Pseudomonas putida recN, DNA repair protein RecN

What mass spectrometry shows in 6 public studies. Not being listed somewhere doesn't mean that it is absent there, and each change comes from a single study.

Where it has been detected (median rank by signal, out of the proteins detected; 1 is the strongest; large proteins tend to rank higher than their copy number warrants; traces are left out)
- cultured cells | rank 1300 of 2000 (4 studies, 1000 to 1500)

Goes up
- p-coumarate added to D-alanine and L-malate vs D-alanine and L-malate alone, in engineered Pseudomonas putida KT2440 strain grown in M9 minimal medium: 10x (n=3)
- isoprenol vs no isoprenol, in Pseudomonas putida KT2440 strain HGL0500 cultured in M9 glucose medium: 3.3x (n=3)
- isoprenol vs no isoprenol, in Pseudomonas putida KT2440 strain HGL0640 cultured in M9 glucose medium: 2.8x (n=3)
- CRISPRi PP_0751+PP_0814+PP_4189 vs control strain, in Pseudomonas putida KT2440 CRISPRi strains engineered for isoprenol production: 1.8x (n=3)

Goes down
- CRISPRi PP_0368+PP_0528+PP_0812 vs control strain, in Pseudomonas putida KT2440 CRISPRi strains engineered for isoprenol production: 10x (n=3)
- CRISPRi PP_0368+PP_0812+PP_0813+PP_0815 vs control strain, in Pseudomonas putida KT2440 CRISPRi strains engineered for isoprenol production: 3.3x (n=3)
- CRISPRi PP_0368+PP_0812+PP_0815+PP_2136 vs control strain, in Pseudomonas putida KT2440 CRISPRi strains engineered for isoprenol production: 2.5x (n=3)
- CRISPRi PP_0751+PP_4191 vs control strain, in Pseudomonas putida KT2440 CRISPRi strains engineered for isoprenol production: 1.6x (n=3); this study has 4 more such comparisons

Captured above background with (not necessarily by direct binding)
- PQQ2 probe vs native PQQ, in Pseudomonas putida KT2440 cells labeled in situ and enriched on streptavidin: 3x (n=4)
- PQQ8 probe vs native PQQ, in Pseudomonas putida KT2440 cells labeled in situ and enriched on streptavidin: 3.5x (n=4)
- PQQ4 probe vs native PQQ, in Pseudomonas putida KT2440 cells labeled in situ and enriched on streptavidin: 3.8x (n=4)